Title: Staphylococcus aureus SAOUHSC_01593 – NUDIX domain protein [Q2FY72]

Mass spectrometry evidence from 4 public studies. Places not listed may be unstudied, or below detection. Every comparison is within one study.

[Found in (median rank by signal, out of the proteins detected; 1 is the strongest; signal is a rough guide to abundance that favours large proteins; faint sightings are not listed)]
cultured cells; #860 of 1400 (3 studies, 760 to 1000)

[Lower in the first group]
Staphylococcus aureus USA300 JE2 strains grown in Mueller-Hinton broth; monensin-resistant mutant 2 vs susceptible parent strain: 1.5x (n=2)
Staphylococcus aureus USA300 JE2 strains grown in Mueller-Hinton broth; monensin-resistant mutant 3 vs susceptible parent strain: 1.4x (n=2)
Staphylococcus aureus USA300 JE2 strains grown in Mueller-Hinton broth; monensin-resistant mutant 4 vs susceptible parent strain: 1.5x (n=2)